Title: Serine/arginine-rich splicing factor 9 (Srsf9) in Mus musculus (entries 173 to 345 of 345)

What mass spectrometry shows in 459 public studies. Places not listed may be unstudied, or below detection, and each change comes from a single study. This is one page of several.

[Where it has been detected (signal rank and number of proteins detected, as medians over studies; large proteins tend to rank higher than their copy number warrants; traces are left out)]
B16-F10 cells [#2900 of 7400 (1 study)]
colon [#3100 of 8200 (4 studies, 1900 to 4200)]
liver [#2600 of 5700 (47 studies, middle half 2200 to 3100)]
osteoclasts [#2000 of 3400 (1 study)]
retina [#2600 of 5800 (5 studies, 1600 to 3100)]
small intestine epithelium [#2300 of 4200 (2 studies, 2000 to 2500)]
iKras PDAC cells [#2500 of 5100 (1 study)]
Hoxb8-derived neutrophils [#2200 of 3900 (1 study)]
Paneth cells (Mus musculus with Salmonella enterica) [#2400 of 4600 (1 study)]
naive CD8+ T cells [#2400 of 4700 (2 studies, 2100 to 2700)]
glomerular endothelial cells [#2200 of 4000 (1 study)]
gonadal adipose tissue [#2800 of 6400 (1 study)]
lens [#2000 of 3100 (2 studies, 1900 to 2100)]
aorta [#2400 of 4600 (2 studies, 2400 to 2500)]
brown adipose tissue [#2800 of 6000 (5 studies, 1900 to 5200)]
cancer-associated fibroblasts [#2700 of 5500 (1 study)]
kidney tubules [#2800 of 6100 (2 studies, 2600 to 3100)]
diaphragm [#2900 of 6100 (1 study)]
activated CD4+ T cells [#2500 of 4600 (2 studies, 2300 to 2700)]
peripheral nerve [#2000 of 2900 (1 study)]
sciatic nerve [#3100 of 6700 (4 studies, 2500 to 4400)]
lung neutrophils [#2400 of 4000 (2 studies, 2100 to 2700)]
induced regulatory T cells [#2400 of 3800 (1 study)]
natural killer cells [#2600 of 4600 (2 studies, 2300 to 3000)]
skeletal muscle [#3500 of 7500 (2 studies, 1800 to 5200)]
CLU177 cells [#2600 of 4100 (1 study)]
T-cell blasts [#2600 of 4100 (1 study)]
subcutaneous white adipose tissue [#3100 of 6100 (3 studies, 2800 to 3400)]
blood myeloid cells [#3200 of 6000 (1 study)]
brain [#3600 of 7700 (6 studies, 260 to 6500)]
distal colon [#3200 of 6000 (1 study)]
MH22a cells [#3300 of 6300 (1 study)]
ileum [#3300 of 6100 (1 study)]
calvaria [#2900 of 4600 (1 study)]
N9 microglia [#3400 of 6300 (1 study)]
pericytes [#3000 of 5000 (1 study)]
gastric epithelial cells [#2900 of 4400 (1 study)]
colon epithelial cells [#3600 of 6800 (3 studies, 1400 to 3700)]
cortical astrocytes [#3500 of 6500 (1 study)]
hippocampus [#3600 of 6700 (5 studies, 1800 to 5400)]
proximal colon [#3400 of 5900 (1 study)]
calvarial osteoblasts [#3100 of 4800 (1 study)]
pancreas [#3900 of 7400 (2 studies, 3100 to 4600)]
cortical neurons (Mus musculus with West Nile virus) [#3100 of 4800 (1 study)]
thoracic aorta [#4000 of 7900 (1 study)]
visceral adipose tissue [#3600 of 6300 (2 studies, 1900 to 5300)]
colon (Mus musculus with Citrobacter rodentium) [#3300 of 4700 (1 study)]
subcutaneous adipose tissue [#3700 of 6200 (2 studies, 2100 to 5400)]
striatum [#4200 of 7700 (2 studies, 2900 to 5600)]
small intestine [#3900 of 6000 (2 studies, 3100 to 4600)]
E0771 cells [#3900 of 6000 (1 study)]
cerebral cortex [#4700 of 7500 (2 studies, 3800 to 5500)]

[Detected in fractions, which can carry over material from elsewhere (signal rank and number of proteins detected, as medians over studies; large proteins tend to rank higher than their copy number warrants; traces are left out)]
pachytene/diplotene/diakinesis spermatocytes, chromatin [#150 of 2000 (1 study)]
leptotene/zygotene spermatocytes, chromatin [#140 of 1700 (1 study)]
liver, nucleus [#270 of 2800 (1 study)]
pluripotent stem cells, chromatin [#460 of 5600 (1 study)]
brain microvessels, microvascular fragments [#610 of 9100 (1 study)]
C2C12 cells, nucleus [#500 of 5800 (1 study)]
kidney, nuclear extract [#570 of 7200 (1 study)]
iKras PDAC cells, RNA-bound proteins (OOPS interface) [#400 of 2600 (1 study)]
embryonic stem cells, chromatin [#490 of 3400 (6 studies, 130 to 720)]
stem cells, chromatin [#610 of 4300 (1 study)]
liver, nuclear extract [#760 of 6500 (1 study)]
testis, 80S ribosomes [#360 of 1300 (1 study)]
small intestinal epithelial cells, membranes [#800 of 6400 (1 study)]
hepatic stellate cells, membranes [#620 of 3900 (1 study)]
mesothelial cells, membranes [#630 of 3700 (1 study)]
embryonic stem cells, nucleus [#720 of 4900 (2 studies, 330 to 1100)]
early differentiated embryonic stem cells, chromatin [#810 of 4200 (1 study)]
embryonic stem cells, nuclear extract [#760 of 3200 (2 studies, 700 to 810)]
brain, nucleus [#800 of 3100 (1 study)]
epiblast stem cells, chromatin [#930 of 4000 (1 study)]
bone marrow, cytoplasm [#1300 of 7300 (1 study)]
bone marrow, membranes [#1400 of 8500 (1 study)]
embryonic stem cells, mitotic chromosomes [#900 of 3100 (1 study)]
lung, nuclear extract [#1500 of 7400 (1 study)]
bone marrow neutrophils, neutrophil extracellular traps [#1300 of 4600 (1 study)]
small intestinal epithelial cells, cytosol [#1400 of 4900 (1 study)]

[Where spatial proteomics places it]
nucleus [liver, RAW264.7 cells]
nucleus, non-chromatin [E14TG2a cells]

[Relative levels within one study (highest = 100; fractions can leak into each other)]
blastocyst 100, morula 60, 8-cell embryo 38, MII oocytes 21, down to late 2-cell embryo 17
microglia 100, cultured microglia 14, BV-2 cells 6
cerebellum 100, hippocampus 64, cerebral cortex 50
liver 100, large intestine 92, kidney 89, bone marrow 88, down to brain 26
dorsal spinal cord 100, dorsal root ganglion 47, paw skin 43, sciatic nerve 31
fractions of neural stem cells: nucleus 100, cytosol 37, whole 33
cerebellum 100, olfactory bulb 74, septum 68, tectum 64, down to hippocampus 46
fractions of 4T1 cells: small extracellular vesicles 100, large extracellular vesicles 77, 2800 g pellet 59, blebbisomes 46

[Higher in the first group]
8-cell embryo vs 4-cell embryo, in mouse oocytes and preimplantation embryos: 2.1x (n=3)
sorafenib vs DMSO, in C2C12 mouse myotubes: 1.9x (n=3)
DSS colitis day 10 vs healthy, in decellularized extracellular matrix of colon from mice: 2.5x (n=5)
CYLD-deficient vs wild-type, day 3 of reprogramming, in mouse embryonic fibroblasts and early iPSC colonies during reprogramming with Yamanaka factors: 1.8x (n=3)
CYLD-deficient vs wild-type, day 4 of reprogramming, in mouse embryonic fibroblasts and early iPSC colonies during reprogramming with Yamanaka factors: 1.8x (n=3)
wild-type Citrobacter rodentium infection vs uninfected, in intestinal epithelial cells isolated from the colon of mice: 1.5x (n=2)
sepsis-associated acute kidney injury vs sepsis without kidney injury, both 24 h after LPS, in kidney of adult male C57BL/6 mice: 1.5x (n=6)
Apc/Smad4 intestinal cancer cachexia vs wild-type littermates, females, in liver of C57BL/6N-background mice: 1.4x (n=2)
hepatocyte-specific Atg7 knockout vs control, in cytoplasmic fraction of livers from 3-month-old C57BL/6 mice: 4.6x
4F mini-oocytes (day 21) vs in vivo fully grown oocytes, in oocyte-like cells (mini-oocytes) induced in culture from mouse embryonic stem cells vs fully grown oocytes collected from ovaries of mice: 3.3x (n=3)
8F mini-oocytes (day 21) vs in vivo fully grown oocytes, in oocyte-like cells (mini-oocytes) induced in culture from mouse embryonic stem cells vs fully grown oocytes collected from ovaries of mice: 2.9x (n=3)
morula vs 8-cell embryo, in mouse oocytes and preimplantation embryos: 1.6x (n=3)
postnatal day 5 vs day 2, in oocytes isolated from mouse ovaries: 1.7x (n=6)
Pkp2 conditional knockout vs control, in right ventricle of mice: 1.3x (n=5)

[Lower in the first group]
quizartinib (24 h) vs untreated, in mouse Ba/F3 cells expressing FLT3-ITD with the insertion in the juxtamembrane domain: 1.7x (n=4)
4 weeks vs 1 week of age, in brain of C57BL/6J mice: 3.8x (n=9)
CRM12 C. rodentium-attached cells (6 dpi) vs uninfected, in EpCAM+ colonic epithelial cells sorted from distal colon of C57BL/6 mice: 1.3x (n=3)
C. rodentium-attached vs non-attached cells, CRM12 infection at 6 dpi, in EpCAM+ colonic epithelial cells sorted from distal colon of C57BL/6 mice: 1.3x (n=3)
day 3 vs day 0 of reprogramming, CYLD-deficient, in mouse embryonic fibroblasts and early iPSC colonies during reprogramming with Yamanaka factors: 1.5x (n=3)
dTAG-V1 (24 h) vs DMSO, in ZFP143-FKBP knock-in E14 mouse embryonic stem cells: 1.7x (n=4)
Elp3 knockout vs control, both DMSO, in mouse EPP2 pancreatic cancer cells with doxycycline-induced Cas9: 1.6x (n=5)
Ctu1 knockout vs control, both with 50 nM rapamycin, in mouse EPP2 pancreatic cancer cells with doxycycline-induced Cas9: 1.9x (n=5)
Elp3 knockout vs control, both with 50 nM rapamycin, in mouse EPP2 pancreatic cancer cells with doxycycline-induced Cas9: 1.8x (n=5)
50 nM rapamycin (40 h) vs DMSO in Ctu1 knockout cells, in mouse EPP2 pancreatic cancer cells with doxycycline-induced Cas9: 1.7x (n=5)
day 4 neutrophils vs day 0 progenitors, control cells, in neutrophils differentiated from mouse Hoxb8 cells for 4 days vs mouse Hoxb8 cell-derived progenitors, before differentiation: 1.6x (n=3)
Pam3CSK4 priming then transfected Kdo2-lipid A vs untreated, in immortalized bone-marrow-derived macrophages from mice: 1.6x (n=3)
differentiated enterocyte-like state (Wnt inhibition with IWP-2) vs crypt-like state (Wnt stimulation with CHIR99021), in mini-gut organoids grown from mouse Lgr5+ intestinal stem cells in Matrigel: 2.2x (n=3)
differentiated (Wnt inhibition, IWP-2) vs crypt-like (Wnt stimulation, CHIR99021), in mini-gut organoids grown in Matrigel from mouse Lgr5+ intestinal stem cells: 2.2x (n=3)
4 weeks vs 1 week of age, in kidney of C57BL/6J mice: 2.2x (n=10)
4 weeks vs 1 week of age, in liver of C57BL/6J mice: 2.2x (n=10)
postnatal day 15 vs day 10, in oocytes isolated from mouse ovaries: 4x (n=6)
postnatal day 21 vs day 15, in oocytes isolated from mouse ovaries: 2.1x (n=6)
beta-cell Vps41 knockout vs floxed control, in pancreatic islets of female mice: 1.7x (n=3)
24 h 2D culture of primary hepatocytes vs whole liver, in primary hepatocytes isolated from liver of adult male C57BL/6NTac mice and 2D-cultured vs liver of adult male C57BL/6NTac mice: 3.7x (n=8)
ERK inhibitor (24 h) vs DMSO, in primary myoblasts isolated from mouse gastrocnemius muscle and expanded in culture: 3.2x (n=3)
IFN-γ activation vs resting, in phagosomes isolated from RAW264.7 mouse macrophages: quantified only in resting (n=3)

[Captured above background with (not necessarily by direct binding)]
UV cross-linked vs non-cross-linked, R6/2 model, in RNA-bound peptides from brain cells of 12-week-old wild-type and R6/2 Huntington's disease model mice: quantified only in HD UV (n=5)
anti-GR pull-down vs IgG pull-down, in wild-type cells, in anti-GR ChIP pull-downs from mouse embryonic fibroblasts: quantified only in wild-type GR (n=3)
Mta3-FLAG pull-down vs untagged control pull-down, both after Mbd3 deletion, in anti-FLAG pull-downs from nuclear extracts of mouse E14 embryonic stem cells: quantified only in Mta3 bait Mbd3 deleted (n=3, technical repeats)
Xist ΔB+C ChIRP (doxycycline) vs no-doxycycline full-length control, in Xist ChIRP pull-downs from differentiated male mouse embryonic stem cells carrying inducible Xist (day 3 of differentiation): quantified only in Xist ΔB+C DOX (n=3)
EU-labelled vs no-EU control, 0 h of NANOG degradation, in EU-RNA click-chemistry pull-downs from mouse embryonic stem cells: 6.6x (n=3)
EU-labelled vs no-EU control, 2 h of NANOG degradation, in EU-RNA click-chemistry pull-downs from mouse embryonic stem cells: 8.6x (n=3)
EU-labelled vs no-EU control, 6 h of NANOG degradation, in EU-RNA click-chemistry pull-downs from mouse embryonic stem cells: 5.1x (n=3)
KLF5 antibody pull-down vs IgG control, in anti-KLF5 and control IgG immunoprecipitations from mouse E14 embryonic stem cells: quantified only in ESC KLF5 (n=3)
GR ChIP vs IgG ChIP, low-fat diet, in anti-GR chromatin pull-downs from liver of mice on a low-fat diet vs anti-IgG chromatin pull-downs from liver of mice on a low-fat diet: quantified only in LF GR (n=3)
GR ChIP vs IgG ChIP, high-fat diet, in anti-GR chromatin pull-downs from liver of mice on a high-fat diet vs anti-IgG chromatin pull-downs from liver of mice on a high-fat diet: quantified only in HF GR (n=3)
GST-Zfp697 pull-down vs GST alone, in GST pull-downs from nuclear extracts of livers of adult male C57BL/6N mice: quantified only in GST-Zfp697 (n=3)
BMAL1 pull-down vs IgG control, ZT7, in chromatin immunoprecipitates from formaldehyde-crosslinked lung of C57BL/6N mice: quantified only in BMAL1 ZT7 (n=3)
UV-crosslinked vs non-crosslinked oligo-dT pull-down, normoxia, in oligo-dT pull-downs of mRNA-bound proteins from mouse mIMCD-3 cells: 2.9x (n=4)
5'tRF-Glu(CTC) mimic pull-down vs scrambled RNA pull-down, in RNA pull-downs from mouse MIN6 insulinoma cells: 9.6x (n=4)
wild-type SFPQ pull-down vs empty vector, in co-immunoprecipitations from mouse N2A cells expressing HA-tagged human SFPQ variants or empty vector: 4.3x (n=4)
altSFPQ pull-down vs empty vector, in co-immunoprecipitations from mouse N2A cells expressing HA-tagged human SFPQ variants or empty vector: 3.9x (n=4)
NLS-truncated SFPQ pull-down vs empty vector, in co-immunoprecipitations from mouse N2A cells expressing HA-tagged human SFPQ variants or empty vector: 3.1x (n=4)
wild-type SFPQ pull-down vs empty vector, both under oxidative stress, in co-immunoprecipitations from mouse N2A cells expressing HA-tagged human SFPQ variants or empty vector: 2.4x (n=4)
altSFPQ pull-down vs empty vector, both under oxidative stress, in co-immunoprecipitations from mouse N2A cells expressing HA-tagged human SFPQ variants or empty vector: 2.1x (n=4)

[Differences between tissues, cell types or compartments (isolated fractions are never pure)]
pericentric heterochromatin vs whole nuclei, brain, in Mus musculus brain: quantified only in brain nuclei (n=3)
brain capillary fraction vs whole brain lysate, in Mus musculus: 2.1x higher (n=4)
isolated brain endothelial cells vs full brain tissue, in Mus musculus: 9.6x higher (n=4)
cerebellum vs frontal cortex, in Mus musculus: 1.6x higher (n=8)
GFP-positive interneurons vs GFP-negative cells, both sham, in Mus musculus: 2x lower (n=6)
dorsal spinal cord vs dorsal root ganglia, in Mus musculus: 2.1x higher (n=6)
pericentric heterochromatin vs whole nuclei, liver, in Mus musculus liver: 10x lower (n=3)
lung vs liver, ZT7, in Mus musculus nuclear extract: 2.8x lower (n=3)
nucleus vs whole cell input, in mouse neural stem cells: 2.9x higher (n=4)
nucleus vs cytosol, in mouse neural stem cells: 2.6x higher (n=4)

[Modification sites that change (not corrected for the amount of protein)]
S190 phosphorylation (Q9D0B0): chronic insulin vs untreated, both insulin-stimulated, in mouse 3T3-L1 adipocytes differentiated in culture: 2.1x higher (n=4)
S190 phosphorylation (Q9D0B0): dexamethasone vs untreated, both insulin-stimulated, in mouse 3T3-L1 adipocytes differentiated in culture: 2.2x higher (n=4)
S190 phosphorylation (Q9D0B0): JAK2 V617F vs wild-type JAK2, both untreated, in mouse Ba/F3 pro-B cells expressing JAK2: 1.7x lower (n=4)
S190 phosphorylation (Q9D0B0): Ybx1 shRNA knockdown vs non-targeting shRNA, in mouse Ba/F3 pro-B cells expressing JAK2 V617F: 1.7x lower (n=4)
S190 phosphorylation (Q9D0B0): pilocarpine-induced status epilepticus vs mock treatment, both 24 h after, diazepam given to both, in hippocampus of adult male C57BL/6N mice: 1.5x higher (n=4)
S194 phosphorylation (Q9D0B0): ruxolitinib and EPO vs EPO alone, wild-type JAK2, in mouse Ba/F3 pro-B cells expressing JAK2: 1.7x higher (n=4)
S194 phosphorylation (Q9D0B0): Ybx1 shRNA knockdown vs non-targeting shRNA, in mouse Ba/F3 pro-B cells expressing JAK2 V617F: 2.7x lower (n=4)
S198 and/or S200 phosphorylation (Q9D0B0): dexamethasone vs untreated, both insulin-stimulated, in mouse 3T3-L1 adipocytes differentiated in culture: 1.9x higher (n=4)
S198 and/or S200 phosphorylation (Q9D0B0): dexamethasone vs untreated, both unstimulated, in mouse 3T3-L1 adipocytes differentiated in culture: 2.2x higher (n=4)
S212 phosphorylation (Q9D0B0): JAK2 V617F vs wild-type JAK2, both untreated, in mouse Ba/F3 pro-B cells expressing JAK2: 2.4x lower (n=4)
S212 phosphorylation (Q9D0B0): 32 °C vs 37 °C, both in 350 mOsm/l medium, in quiescent primary lung fibroblasts from mice, grown to confluence in culture: 1.5x higher (n=2)
S217 phosphorylation (Q9D0B0): JAK2 V617F vs wild-type JAK2, both untreated, in mouse Ba/F3 pro-B cells expressing JAK2: 2.6x lower (n=4)
S217 phosphorylation (Q9D0B0): EPO vs untreated, wild-type JAK2, in mouse Ba/F3 pro-B cells expressing JAK2: 3.2x lower (n=4)
S217 phosphorylation (Q9D0B0): Ybx1 shRNA knockdown vs non-targeting shRNA, in mouse Ba/F3 pro-B cells expressing JAK2 V617F: 1.6x higher (n=4)
S217 phosphorylation (Q9D0B0): 32 °C vs 37 °C, both in 350 mOsm/l medium, in quiescent primary lung fibroblasts from mice, grown to confluence in culture: 1.5x higher (n=2)
S217 phosphorylation (Q9D0B0): day 3 vs day 1 after plating, Erk1 R84H, in mouse NIH3T3 cell clones stably expressing human Erk1: 3.4x lower (n=3)
S217 phosphorylation (Q9D0B0): BVD-523 vs no inhibitor, wild-type Erk1, day 3, in mouse NIH3T3 cell clones stably expressing human Erk1: 3.4x lower (n=3)
S217 phosphorylation (Q9D0B0): BVD-523 vs no inhibitor, Erk1 R84S, day 3, in mouse NIH3T3 cell clones stably expressing human Erk1: 2.4x lower (n=3)
Y207 phosphorylation (Q9D0B0): dexamethasone vs untreated, both insulin-stimulated, in mouse 3T3-L1 adipocytes differentiated in culture: 1.8x higher (n=4)
Y207 phosphorylation (Q9D0B0): dexamethasone vs untreated, both unstimulated, in mouse 3T3-L1 adipocytes differentiated in culture: 2.6x higher (n=4)